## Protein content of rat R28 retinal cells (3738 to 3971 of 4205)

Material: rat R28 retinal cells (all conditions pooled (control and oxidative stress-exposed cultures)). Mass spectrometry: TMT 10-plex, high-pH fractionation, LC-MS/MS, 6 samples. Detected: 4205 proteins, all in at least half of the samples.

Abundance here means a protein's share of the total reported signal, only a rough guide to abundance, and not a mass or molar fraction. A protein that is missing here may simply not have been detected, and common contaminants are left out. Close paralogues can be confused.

| rank | symbol | name | abundance (ppm) |
| --- | --- | --- | --- |
| 3738 | Parp2 | Poly [ADP-ribose] polymerase | 9.7 |
| 3739 | Sparc | SPARC | 9.6 |
| 3740 | Aim1 | Crystallin beta-gamma domain-containing 1 | 9.6 |
| 3741 | Ltn1 | E3 ubiquitin-protein ligase listerin | 9.6 |
| 3742 | Slc12a9 | Solute carrier family 12 member 9 | 9.6 |
| 3743 | Copz2 | Coatomer subunit zeta | 9.6 |
| 3744 | Prcc | Papillary renal cell carcinoma (Translocation-associated) (Predicted) | 9.5 |
| 3745 | Zfp330 | Zinc finger protein 330 | 9.5 |
| 3746 | Sh3kbp1 | SH3 domain-containing kinase-binding protein 1 | 9.5 |
| 3747 | Mapkap1 | Target of rapamycin complex 2 subunit MAPKAP1 | 9.5 |
| 3748 | Dsn1 | DSN1 component of MIS12 kinetochore complex | 9.5 |
| 3749 | Prrc2b | Proline-rich coiled-coil 2B | 9.5 |
| 3750 | Rps19bp1 | Active regulator of SIRT1 | 9.5 |
| 3751 | Snca | Beta-synuclein | 9.5 |
| 3752 | Unk | Unk zinc finger | 9.4 |
| 3753 | Tbc1d13 | TBC1 domain family, member 13 | 9.4 |
| 3754 | Fgf2 | Fibroblast growth factor | 9.4 |
| 3755 | Als2 | Alsin | 9.4 |
| 3756 | Galnt10 | Polypeptide N-acetylgalactosaminyltransferase | 9.3 |
| 3757 | Pwwp3a | PWWP domain-containing DNA repair factor 3A | 9.3 |
| 3758 | Spryd7 | SPRY domain-containing protein 7 | 9.2 |
| 3759 | Snx7 | RCG28719 | 9.2 |
| 3760 | Kifap3 | Kinesin-associated protein 3 | 9.2 |
| 3761 | Mrps21 | Mitochondrial ribosomal protein S21 | 9.1 |
| 3762 | Mon1b | Vacuolar fusion protein MON1 homolog | 9.1 |
| 3763 | ENSRNOG00000062699 | ATP synthase F1 subunit epsilon | 9.1 |
| 3764 | Slc30a9 | Zinc transporter 9 | 9 |
| 3765 | Sirpa | Tyrosine-protein phosphatase non-receptor type substrate 1 | 9 |
| 3766 | Chmp6 | Charged multivesicular body protein 6 | 9 |
| 3767 | Cul7 | Cullin-7 | 9 |
| 3768 | Taf7 | TATA-box binding protein associated factor 7 | 9 |
| 3769 | Ak4 | Adenylate kinase 4, mitochondrial | 9 |
| 3770 | Casp7 | Caspase 7 | 9 |
| 3771 | B4galt3 | Beta-1,4-galactosyltransferase | 9 |
| 3772 | Pex1 | Peroxin-1 | 8.9 |
| 3773 | Gga1 | Golgi associated, gamma adaptin ear containing, ARF binding protein 1 | 8.9 |
| 3774 | Tnpo2 | Transportin 2 | 8.9 |
| 3775 | Man2a1 | Alpha-mannosidase | 8.8 |
| 3776 | Nt5c3b | 5-nucleotidase | 8.8 |
| 3777 | Abca3 | Phospholipid-transporting ATPase ABCA3 | 8.8 |
| 3778 | Dyrk1a | dual-specificity kinase | 8.8 |
| 3779 | LOC120097475 | Elongin-C | 8.8 |
| 3780 | Pxylp1 | 2-phosphoxylose phosphatase 1 | 8.7 |
| 3781 | Dhx33 | RNA helicase | 8.7 |
| 3782 | Kit | receptor protein-tyrosine kinase | 8.7 |
| 3783 | Vps52 | Vacuolar protein sorting-associated protein 52 homolog | 8.7 |
| 3784 | Dcp2 | DCP2 decapping enzyme homolog (S. cerevisiae) (Predicted) | 8.6 |
| 3785 | Patl1 | Protein PAT1 homolog 1 | 8.6 |
| 3786 | Abca9 | ATP-binding cassette subfamily A member 9 | 8.6 |
| 3787 | RanoM301 | MHC class I-b antigen M3 | 8.6 |
| 3788 | Qdpr | Dihydropteridine reductase | 8.6 |
| 3789 | Fam234b | Protein FAM234B | 8.6 |
| 3790 | Plcb4 | 1-phosphatidylinositol 4,5-bisphosphate phosphodiesterase | 8.5 |
| 3791 | Pip4k2a | PIPK domain-containing protein | 8.5 |
| 3792 | Cd276 | CD276 antigen | 8.4 |
| 3793 | Rfx5 | Regulatory factor X, 5 (Influences HLA class II expression) (Predicted) | 8.4 |
| 3794 | Ampd2 | AMP deaminase | 8.4 |
| 3795 | Mtfmt | Methionyl-tRNA formyltransferase, mitochondrial | 8.4 |
| 3796 | Ndel1 | Nuclear distribution protein nudE-like 1 | 8.4 |
| 3797 | Ipo11-ps1 | Similar to importin 11 | 8.4 |
| 3798 | Prkd3 | Serine/threonine-protein kinase | 8.3 |
| 3799 | Brpf1 | Bromodomain and PHD finger-containing, 1 | 8.3 |
| 3800 | Tns1 | Tensin 1 | 8.3 |
| 3801 | Mbd2 | Mbd2 protein | 8.2 |
| 3802 | Col6a2 | Collagen type VI alpha 2 chain | 8.2 |
| 3803 | Tbcel | Tubulin-specific chaperone cofactor E-like protein | 8.2 |
| 3804 | Pphln1 | Periphilin 1 | 8.2 |
| 3805 | Usp28 | Ubiquitin carboxyl-terminal hydrolase | 8.2 |
| 3806 | Prpf39 | Pre-mRNA-processing factor 39 | 8.2 |
| 3807 | Coro7 | Coronin | 8.1 |
| 3808 | Stxbp1 | Syntaxin-binding protein 1 | 8.1 |
| 3809 | Tram1 | Translocating chain-associated membrane protein | 8.1 |
| 3810 | Mgat5 | alpha-1,6-mannosyl-glycoprotein 6-beta-N-acetylglucosaminyltransferase | 8.1 |
| 3811 | Glmp | Glycosylated lysosomal membrane protein | 8.1 |
| 3812 | Wdr19 | WD repeat domain 19 | 8 |
| 3813 | Denr | Density-regulated protein | 7.9 |
| 3814 | Kansl2 | KAT8 regulatory NSL complex subunit 2 | 7.9 |
| 3815 | Gltscr1 | BRD4-interacting chromatin-remodeling complex-associated protein | 7.9 |
| 3816 | Stat5a | Signal transducer and activator of transcription | 7.9 |
| 3817 | Osgepl1 | tRNA N6-adenosine threonylcarbamoyltransferase, mitochondrial | 7.9 |
| 3818 | Ccna2 | Cyclin A2 | 7.9 |
| 3819 | Yif1a | Protein YIF1 | 7.8 |
| 3820 | Cnot9 | CCR4-NOT transcription complex subunit 9 | 7.8 |
| 3821 | Phc2 | Phc2 protein | 7.8 |
| 3822 | Plcd1 | Phosphoinositide phospholipase C | 7.8 |
| 3823 | Trim47 | Similar to Tripartite motif protein 47 | 7.8 |
| 3824 | Ptpn14 | Protein tyrosine phosphatase, non-receptor type 14 | 7.8 |
| 3825 | Zmym2 | Zinc finger MYM-type-containing 2 | 7.8 |
| 3826 | Kif21a | Kinesin family member 21A | 7.7 |
| 3827 | Zfp800 | Zinc finger protein 800 | 7.7 |
| 3828 | Camk1 | Calcium/calmodulin-dependent protein kinase type 1 | 7.7 |
| 3829 | Tcirg1 | V-type proton ATPase subunit a | 7.7 |
| 3830 | Ttc14 | Tetratricopeptide repeat domain 14 | 7.7 |
| 3831 | C12h12orf43 | Protein CUSTOS | 7.7 |
| 3832 | Mrpl12 | Mitochondrial ribosomal protein L12 | 7.7 |
| 3833 | Pign | GPI ethanolamine phosphate transferase 1 | 7.7 |
| 3834 | Fsip2 | Fibrous sheath-interacting protein 2 | 7.7 |
| 3835 | Pcnt | Pericentrin | 7.7 |
| 3836 | Fnbp1l | Formin-binding protein 1-like | 7.7 |
| 3837 | Znhit1 | Zinc finger, HIT-type-containing 1 | 7.6 |
| 3838 | LOC100910755 | RUN and FYVE domain-containing 2 | 7.6 |
| 3839 | Sept8 | Septin | 7.6 |
| 3840 | Cyp4f17 | Cytochrome P450, family 4, subfamily f, polypeptide 17 | 7.6 |
| 3841 | Zfp318 | Zinc finger protein 318 | 7.6 |
| 3842 | Sf3b5 | Splicing factor 3B subunit 5 | 7.5 |
| 3843 | Ube2j1 | Ubiquitin-conjugating enzyme E2, J1 | 7.5 |
| 3844 | ENSRNOG00000068135 |  | 7.5 |
| 3845 | Kif13a | Kinesin family member 13A | 7.5 |
| 3846 | RGD1307929 | RGD1307929 protein | 7.4 |
| 3847 | Map2k7 | Dual-specificity mitogen-activated protein kinase kinase 7 | 7.4 |
| 3848 | Epb4.1l5 | Band 4.1-like protein 5 | 7.4 |
| 3849 | Pigu | Phosphatidylinositol glycan anchor biosynthesis class U protein | 7.4 |
| 3850 | Rb1 | Retinoblastoma-associated protein | 7.3 |
| 3851 | Aurka | Aurora kinase | 7.3 |
| 3852 | Lrrfip2 | Leucine-rich repeat flightless-interacting protein 2 | 7.3 |
| 3853 | Pcif1 | Phosphorylated CTD-interacting factor 1 | 7.3 |
| 3854 | Cers5 | Ceramide synthase 5 | 7.3 |
| 3855 | Kif1c | Kinesin-like protein KIF1C | 7.3 |
| 3856 | Cdyl | Chromodomain Y-like protein | 7.3 |
| 3857 | Mab21l2 | Mab-21-like 2 | 7.3 |
| 3858 | Dlg5 | Discs large MAGUK scaffold protein 5 | 7.3 |
| 3859 | Agpat4 | 1-acyl-sn-glycerol-3-phosphate acyltransferase delta | 7.3 |
| 3860 | Acbd5 | Acyl-CoA-binding domain-containing protein 5 | 7.2 |
| 3861 | Tgif1 | TG interacting factor, isoform CRA_a | 7.2 |
| 3862 | Rab11fip5 | RAB11 family-interacting protein 5 | 7.2 |
| 3863 | Rnf214 | Ring finger protein 214 | 7.2 |
| 3864 | Btaf1 | B-TFIID TATA-box-binding protein-associated factor 1 | 7.2 |
| 3865 | Tex30 | Testis-expressed 30 | 7.2 |
| 3866 | Pls1 | Plastin 1 | 7.1 |
| 3867 | Ppp6c | Serine/threonine-protein phosphatase | 7.1 |
| 3868 | Pgs1 | CDP-diacylglycerol--glycerol-3-phosphate 3-phosphatidyltransferase | 7.1 |
| 3869 | Arfip1 | Arfaptin-1 | 7.1 |
| 3870 | Abhd11 | Abhydrolase domain-containing 11 | 7.1 |
| 3871 | Cand2 | Cullin-associated NEDD8-dissociated protein 2 | 7 |
| 3872 | Senp3 | SUMO-specific peptidase 3 | 7 |
| 3873 | Htra2 | HtrA serine peptidase 2 | 7 |
| 3874 | LOC100911166 | RNA pseudouridine synthase domain-containing 2 | 7 |
| 3875 | Slc9a6 | Sodium/hydrogen exchanger 6 | 7 |
| 3876 | Nrbp1 | Nuclear receptor-binding protein 1 | 6.9 |
| 3877 | Gcat | Glycine C-acetyltransferase (2-amino-3-ketobutyrate-coenzyme A ligase) | 6.9 |
| 3878 | Ccnb1 | G2/mitotic-specific cyclin-B1 | 6.9 |
| 3879 | Madd | MAP kinase-activating death domain protein | 6.9 |
| 3880 | Mapk14 | mitogen-activated protein kinase | 6.9 |
| 3881 | Pqbp1 | Polyglutamine-binding protein 1 | 6.9 |
| 3882 | Pan2 | PAN2-PAN3 deadenylation complex catalytic subunit PAN2 | 6.9 |
| 3883 | Zcchc9 | Zinc finger CCHC-type-containing 9 | 6.8 |
| 3884 | Dhx58 | RNA helicase | 6.8 |
| 3885 | Osbpl3 | Oxysterol-binding protein | 6.8 |
| 3886 | Slc30a6 | Slc30a6 protein | 6.8 |
| 3887 | Mpi | Mannose-6-phosphate isomerase | 6.8 |
| 3888 | Osbpl6 | Oxysterol-binding protein | 6.8 |
| 3889 | S100a10 | Protein S100-A10 | 6.8 |
| 3890 | Xpc | XPC complex subunit, DNA damage recognition and repair factor | 6.8 |
| 3891 | Frmd4a | FERM domain-containing 4A | 6.8 |
| 3892 | Chtf18 | CTF18, chromosome transmission fidelity factor 18 homolog (S. cerevisiae) (Predicted) | 6.7 |
| 3893 | Coasy | Coenzyme A synthase | 6.7 |
| 3894 | Zfyve1 | Zinc finger FYVE-type-containing 1 | 6.6 |
| 3895 | Ap3s1 | Adaptor-related protein complex 3 subunit sigma 1 | 6.6 |
| 3896 | Trappc12 | Trafficking protein particle complex subunit 12 | 6.6 |
| 3897 | Mef2a | Myocyte-specific enhancer factor 2C | 6.6 |
| 3898 | Zfp598 | RING-type E3 ubiquitin transferase | 6.6 |
| 3899 | Top3b | DNA topoisomerase | 6.6 |
| 3900 | Rxrb | Retinoid X receptor beta | 6.6 |
| 3901 | Naa16 | N(alpha)-acetyltransferase 16, NatA auxiliary subunit | 6.5 |
| 3902 | Dhrs11 | Dehydrogenase/reductase 11 | 6.5 |
| 3903 | Dgcr14 | Ess-2-splicing factor homolog | 6.5 |
| 3904 | Ppp1r9b | Protein phosphatase 1, regulatory subunit 9B | 6.5 |
| 3905 | Rictor | RPTOR-independent companion of MTOR, complex 2 | 6.5 |
| 3906 | Mrps17 | Mitochondrial ribosomal protein S17 | 6.4 |
| 3907 | Ubl4a | Ubiquitin-like protein 4A | 6.4 |
| 3908 | Stam | Signal transducing adaptor molecule | 6.4 |
| 3909 | Ist1 | IST1 homolog | 6.4 |
| 3910 | Ctps2 | CTP synthase | 6.4 |
| 3911 | Stat6 | Signal transducer and activator of transcription | 6.4 |
| 3912 | Gapdh-ps2 | Glyceraldehyde-3-phosphate dehydrogenase, pseudogene 2 | 6.4 |
| 3913 | Tubgcp4 | Gamma-tubulin complex component | 6.4 |
| 3914 | Sar1b | GTP-binding protein SAR1b | 6.4 |
| 3915 | Mavs | Mitochondrial antiviral-signaling protein | 6.3 |
| 3916 | Nsl1 | NSL1 component of MIS12 kinetochore complex | 6.3 |
| 3917 | Kmt2b | [histone H3]-lysine(4) N-methyltransferase | 6.3 |
| 3918 | RGD1305587 | Family with sequence similarity 241 member B | 6.3 |
| 3919 | Prim2 | DNA primase large subunit | 6.3 |
| 3920 | Mink1 | Misshapen-like kinase 1 | 6.2 |
| 3921 | Wdr13 | WD repeat domain 13 | 6.2 |
| 3922 | Snrnp35 | U11/U12 small nuclear ribonucleoprotein 35 kDa protein | 6.2 |
| 3923 | Iqgap2 | IQ motif-containing GTPase-activating protein 2 | 6.1 |
| 3924 | Carkd | ATP-dependent (S)-NAD(P)H-hydrate dehydratase | 6.1 |
| 3925 | Bnip2 | BCL2-interacting protein 2 | 6.1 |
| 3926 | Vipas39 | Spermatogenesis-defective protein 39 homolog | 6.1 |
| 3927 | Sf3b6 | Splicing factor 3B subunit 6 | 6 |
| 3928 | Dicer1 | Endoribonuclease Dicer | 6 |
| 3929 | Armc9 | LisH domain-containing protein ARMC9 | 6 |
| 3930 | Inpp5b | phosphoinositide 5-phosphatase | 6 |
| 3931 | Mpc2 | Mitochondrial pyruvate carrier | 6 |
| 3932 | Fam175b | Abraxas 2, BRISC complex subunit | 6 |
| 3933 | Sco1 | Sco1 protein | 5.9 |
| 3934 | Get1 | Guided entry of tail-anchored proteins factor 1 | 5.9 |
| 3935 | Arhgap23 | Rho GTPase-activating protein 23 | 5.8 |
| 3936 | Gnb4 | Guanine nucleotide binding protein beta 4 | 5.8 |
| 3937 | Rps6ka4 | Ribosomal protein S6 kinase | 5.8 |
| 3938 | Spg21 | Maspardin | 5.7 |
| 3939 | Pkp4 | Plakophilin 4 | 5.7 |
| 3940 | Inppl1 | Phosphatidylinositol 3,4,5-trisphosphate 5-phosphatase 2 | 5.7 |
| 3941 | Tssc1 | EARP and GARP complex-interacting protein 1 | 5.7 |
| 3942 | Mgarp | Mitochondria-localized glutamic acid-rich protein | 5.6 |
| 3943 | Hltf | Helicase-like transcription factor | 5.6 |
| 3944 | Kdm2b | Lysine demethylase 2B | 5.6 |
| 3945 | Zc3h7b | Zinc finger CCCH-type-containing 7B | 5.6 |
| 3946 | Ttc27 | Tetratricopeptide repeat protein 27 | 5.6 |
| 3947 | Dock5 | Dedicator of cytokinesis 5 | 5.6 |
| 3948 | Thop1 | Thimet oligopeptidase | 5.6 |
| 3949 | Peak1 | Pseudopodium-enriched atypical kinase 1 | 5.5 |
| 3950 | Mettl13 | EEF1A lysine and N-terminal methyltransferase | 5.5 |
| 3951 | Ints8 | Integrator complex subunit 8 | 5.5 |
| 3952 | Grtp1 |  | 5.5 |
| 3953 | Ptbp2 | Polypyrimidine tract-binding protein 2 | 5.5 |
| 3954 | Phf8 | PHD finger protein 8 | 5.4 |
| 3955 | Trps1 | Transcriptional repressor GATA-binding 1 | 5.3 |
| 3956 | Topbp1 | DNA topoisomerase II-binding protein 1 | 5.3 |
| 3957 | C2cd5 | C2 calcium-dependent domain-containing 5 | 5.3 |
| 3958 | Rmnd1 | Required for meiotic nuclear division 1 homolog | 5.3 |
| 3959 | LOC361985 | LOC361985 protein | 5.3 |
| 3960 | Cnnm4 | Metal transporter CNNM4 | 5.2 |
| 3961 | Shkbp1 | SH3KBP1-binding protein 1 | 5.2 |
| 3962 | Unc119 | Protein unc-119 homolog A | 5.2 |
| 3963 | Atg3 | Ubiquitin-like-conjugating enzyme ATG3 | 5.2 |
| 3964 | Mvd | Diphosphomevalonate decarboxylase | 5.2 |
| 3965 | Cars2 | cysteine--tRNA ligase | 5.2 |
| 3966 | Trip6 | Thyroid hormone receptor interactor 6 | 5.2 |
| 3967 | Dcaf6 | DDB1 and CUL4-associated factor 6 | 5.1 |
| 3968 | Tia1 | TIA1 cytotoxic granule-associated RNA-binding protein | 5.1 |
| 3969 | Gulp1 | PTB domain-containing engulfment adapter protein 1 | 5 |
| 3970 | Lrp8 | LDL receptor-related protein 8 | 5 |
| 3971 | Rpl22l2 | Ribosomal protein L22-like 1 | 5 |